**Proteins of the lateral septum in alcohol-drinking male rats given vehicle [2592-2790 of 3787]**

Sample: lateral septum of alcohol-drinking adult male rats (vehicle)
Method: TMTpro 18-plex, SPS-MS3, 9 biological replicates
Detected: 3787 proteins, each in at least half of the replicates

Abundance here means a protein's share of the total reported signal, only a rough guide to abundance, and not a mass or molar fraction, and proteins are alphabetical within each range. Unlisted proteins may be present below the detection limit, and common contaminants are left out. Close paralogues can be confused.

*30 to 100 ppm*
Abca3 (Phospholipid-transporting ATPase ABCA3)
Abcb6 (ATP-binding cassette sub-family B member 6)
Abcc1 (Multidrug resistance-associated protein 1)
Acss3 (Acyl-CoA synthetase short-chain family member 3, mitochondrial)
Adi1 (Acireductone dioxygenase)
Agps (Alkyldihydroxyacetonephosphate synthase, peroxisomal)
Agtrap (Type-1 angiotensin II receptor-associated protein)
Akap7 (A-kinase anchor protein 7 isoforms delta and gamma)
Ankh (Mineralization regulator ANKH)
Apbb1 (Amyloid beta precursor protein binding family B member 1)
Apoh (Beta-2-glycoprotein 1)
Araf (Serine/threonine-protein kinase A-Raf)
Arl5a (ADP-ribosylation factor-like protein 5A)
Armc9 (LisH domain-containing protein ARMC9)
Arrb2 (Beta-arrestin-2)
Asphd2 (Aspartate beta-hydroxylase domain-containing protein 2)
Atox1 (Copper transport protein ATOX1)
Atp6ap1 (V-type proton ATPase subunit S1)
Bace1 (Beta-secretase 1)
Bcar1 (Breast cancer anti-estrogen resistance protein 1)
Bcl2l1 (Bcl-2-like protein 1)
Bod1 (Biorientation of chromosomes in cell division protein 1)
Camkmt (Calmodulin-lysine N-methyltransferase)
Cavin3 (Caveolae-associated protein 3)
Cbr3 (Carbonyl reductase [NADPH] 3)
Cd38 (ADP-ribosyl cyclase/cyclic ADP-ribose hydrolase 1)
Cep43 (Centrosomal protein 43)
Cept1 (Choline/ethanolaminephosphotransferase 1)
Chn2 (Beta-chimaerin)
Chrm3 (Muscarinic acetylcholine receptor M3)
Clcn2 (Chloride channel protein 2)
Cntn5 (Contactin-5)
Coq3 (Ubiquinone biosynthesis O-methyltransferase, mitochondrial)
Cpox (Oxygen-dependent coproporphyrinogen-III oxidase, mitochondrial)
Csf1r (Macrophage colony-stimulating factor 1 receptor)
Ctsl (Procathepsin L)
Cyp4x1 (Cytochrome P450 4X1)
Cyth3 (Cytohesin-3)
Dad1 (Dolichyl-diphosphooligosaccharide--protein glycosyltransferase subunit DAD1)
Dcc (Netrin receptor DCC)
Dcn (Decorin)
Dhodh (Dihydroorotate dehydrogenase (quinone), mitochondrial)
Drap1 (Dr1-associated corepressor)
Drp2 (Dystrophin-related protein 2)
Ece1 (Endothelin-converting enzyme 1)
Eif2ak2 (Interferon-induced, double-stranded RNA-activated protein kinase)
Eif2s3 (Eukaryotic translation initiation factor 2 subunit 3, X-linked)
Elavl4 (ELAV-like protein 4)
Elp5 (Elongator complex protein 5)
Enpep (Glutamyl aminopeptidase)
Eogt (EGF domain-specific O-linked N-acetylglucosamine transferase)
Epha3 (Ephrin type-A receptor 3)
Epha5 (Ephrin type-A receptor 5)
Ephb1 (Ephrin type-B receptor 1)
Eral1 (GTPase Era, mitochondrial)
Exosc9 (Exosome complex component RRP45)
F13a1 (Coagulation factor XIII A chain)
F8a1 (40-kDa huntingtin-associated protein)
Fam234b (Protein FAM234B)
Fam98a (Protein FAM98A)
Fbxo30 (F-box only protein 30)
Fbxw5 (F-box/WD repeat-containing protein 5)
Fgfr1op2 (FGFR1 oncogene partner 2 homolog)
Fhip1b (FHF complex subunit HOOK-interacting protein 1B)
Flrt2 (Leucine-rich repeat transmembrane protein FLRT2)
Gamt (Guanidinoacetate N-methyltransferase)
Gde1 (Glycerophosphodiester phosphodiesterase 1)
Ggps1 (Geranylgeranyl pyrophosphate synthase)
Gipc1 (PDZ domain-containing protein GIPC1)
Gkap1 (G kinase-anchoring protein 1)
Gstt1 (Glutathione S-transferase theta-1)
Hax1 (HCLS1-associated protein X-1)
Heph (Hephaestin)
Hmbs (Porphobilinogen deaminase)
Hspa14 (Heat shock 70 kDa protein 14)
Idi1 (Isopentenyl-diphosphate Delta-isomerase 1)
Ighmbp2 (DNA-binding protein SMUBP-2)
Igsf9b (Protein turtle homolog B)
Ipcef1 (Interactor protein for cytohesin exchange factors 1)
Ireb2 (Iron-responsive element-binding protein 2)
Kcnb2 (Potassium voltage-gated channel subfamily B member 2)
Kcnd2 (A-type voltage-gated potassium channel KCND2)
Kcnt1 (Potassium channel subfamily T member 1)
Larp7 (La-related protein 7)
Ldlrap1 (Low density lipoprotein receptor adapter protein 1)
Lgmn (Legumain)
Lhfpl4 (LHFPL tetraspan subfamily member 4 protein)
Lrfn5 (Leucine-rich repeat and fibronectin type-III domain-containing protein 5)
Magee1 (Melanoma-associated antigen E1)
Map3k10 (Mitogen-activated protein kinase kinase kinase 10)
Mcrip1 (Mapk-regulated corepressor-interacting protein 1)
Med28 (Mediator of RNA polymerase II transcription subunit 28)
Mmgt1 (ER membrane protein complex subunit 5)
Mpc2 (Mitochondrial pyruvate carrier 2)
Mrpl16 (Large ribosomal subunit protein uL16m)
Mrpl2 (Large ribosomal subunit protein uL2m)
Mrps26 (Small ribosomal subunit protein mS26)
Mt-nd1 (NADH-ubiquinone oxidoreductase chain 1)
Mt1 (Metallothionein-1)
Myadm (Myeloid-associated differentiation marker)
Mybbp1a (Myb-binding protein 1A)
Myo9a (Unconventional myosin-IXa)
Myo9b (Unconventional myosin-IXb)
Naaa (N-acylethanolamine-hydrolyzing acid amidase)
Ncbp1 (Nuclear cap-binding protein subunit 1)
Ndel1 (Nuclear distribution protein nudE-like 1)
Ndufaf5 (Arginine-hydroxylase NDUFAF5, mitochondrial)
Nek7 (Serine/threonine-protein kinase Nek7)
Neto2 (Neuropilin and tolloid-like protein 2)
Nexn (Nexilin)
Nme7 (Nucleoside diphosphate kinase homolog 7)
Nol3 (Nucleolar protein 3)
Nos1ap (Carboxyl-terminal PDZ ligand of neuronal nitric oxide synthase protein)
Nudt19 (Acyl-coenzyme A diphosphatase NUDT19)
Nutf2 (Nuclear transport factor 2)
Orm1 (Alpha-1-acid glycoprotein)
P2ry12 (P2Y purinoceptor 12)
Palld (Palladin)
Pcna (Proliferating cell nuclear antigen)
Pdcl3 (Phosducin-like protein 3)
Pde1c (Dual specificity calcium/calmodulin-dependent 3',5'-cyclic nucleotide phosphodiesterase 1C)
Pde4dip (Myomegalin)
Pdgfra (Platelet-derived growth factor receptor alpha)
Pdlim3 (PDZ and LIM domain protein 3)
Pelp1 (Proline-, glutamic acid- and leucine-rich protein 1)
Pggt1b (Geranylgeranyl transferase type-1 subunit beta)
Phactr3 (Phosphatase and actin regulator 3)
Phkg1 (Phosphorylase b kinase gamma catalytic chain, skeletal muscle/heart isoform)
Pip4p2 (Type 2 phosphatidylinositol 4,5-bisphosphate 4-phosphatase)
Pllp (Plasmolipin)
Pom121 (Nuclear envelope pore membrane protein POM 121)
Ppil3 (Peptidyl-prolyl cis-trans isomerase-like 3)
Ppp1ca (Serine/threonine-protein phosphatase PP1-alpha catalytic subunit)
Ppp1cc (Serine/threonine-protein phosphatase PP1-gamma catalytic subunit)
Ppp2r2c (Serine/threonine-protein phosphatase 2A 55 kDa regulatory subunit B gamma isoform)
Prkaa2 (5'-AMP-activated protein kinase catalytic subunit alpha-2)
Prkci (Protein kinase C iota type)
Prpf38b (Pre-mRNA-splicing factor 38B)
Ptdss2 (Phosphatidylserine synthase 2)
Pter (N-acetyltaurine hydrolase)
Pts (6-pyruvoyl tetrahydrobiopterin synthase)
Q6MG12 (Uncharacterized protein C6orf136 homolog)
Rab8b (Ras-related protein Rab-8B)
Rabif (Guanine nucleotide exchange factor MSS4)
Rbbp9 (Serine hydrolase RBBP9)
Retreg2 (Reticulophagy regulator 2)
Rgs12 (Regulator of G-protein signaling 12)
Rnf141 (RING finger protein 141)
Rpap1 (RNA polymerase II-associated protein 1)
Rpl18a (Large ribosomal subunit protein eL20)
RragB (Ras-related GTP-binding protein B)
Scn8a (Sodium channel protein type 8 subunit alpha)
Scpep1 (Retinoid-inducible serine carboxypeptidase)
Sdhd (Succinate dehydrogenase [ubiquinone] cytochrome b small subunit, mitochondrial)
Sdsl (Serine dehydratase-like)
Selenot (Thioredoxin reductase-like selenoprotein T)
Serpina6 (Corticosteroid-binding globulin)
Serping1 (Plasma protease C1 inhibitor)
Sfr1 (Swi5-dependent recombination DNA repair protein 1 homolog)
Shfl (Shiftless antiviral inhibitor of ribosomal frameshifting protein homolog)
Slc18a2 (Synaptic vesicular amine transporter)
Slc22a17 (Solute carrier family 22 member 17)
Slc25a40 (Mitochondrial glutathione transporter SLC25A40)
Slc27a2 (Long-chain fatty acid transport protein 2)
Slc6a4 (Sodium-dependent serotonin transporter)
Slc7a2 (Cationic amino acid transporter 2)
Snap47 (Synaptosomal-associated protein 47)
Sparc (SPARC)
Spcs3 (Signal peptidase complex subunit 3)
Speg (Striated muscle-specific serine/threonine-protein kinase)
Sptlc1 (Serine palmitoyltransferase 1)
Sra1 (Steroid receptor RNA activator 1)
Ss18l1 (Calcium-responsive transcription coactivator)
Sstr2 (Somatostatin receptor type 2)
Stk11 (Serine/threonine-protein kinase STK11)
Stx18 (Syntaxin-18)
Stx4 (Syntaxin-4)
Syngr1 (Synaptogyrin-1)
Tfip11 (Tuftelin-interacting protein 11)
Thg1l (Probable tRNA(His) guanylyltransferase)
Timm21 (Mitochondrial import inner membrane translocase subunit Tim21)
Tinagl1 (Tubulointerstitial nephritis antigen-like)
Tm9sf4 (Transmembrane 9 superfamily member 4)
Tmco1 (Calcium load-activated calcium channel)
Tmem132a (Transmembrane protein 132A)
Tom1l1 (TOM1-like protein 1)
Traf6 (TNF receptor-associated factor 6)
Trappc1 (Trafficking protein particle complex subunit 1)
Trhde (Thyrotropin-releasing hormone-degrading ectoenzyme)
Trim26 (Tripartite motif-containing protein 26)
Ttgn1 (Trans-Golgi network integral membrane protein TGN38)
Ttll1 (Polyglutamylase complex subunit TTLL1)
Tyro3 (Tyrosine-protein kinase receptor TYRO3)
Ube2i (SUMO-conjugating enzyme UBC9)
Vamp1 (Vesicle-associated membrane protein 1)
Vangl2 (Vang-like protein 2)
Wdr81 (WD repeat-containing protein 81)
Xkr4 (XK-related protein 4)
Yars2 (Tyrosine--tRNA ligase, mitochondrial)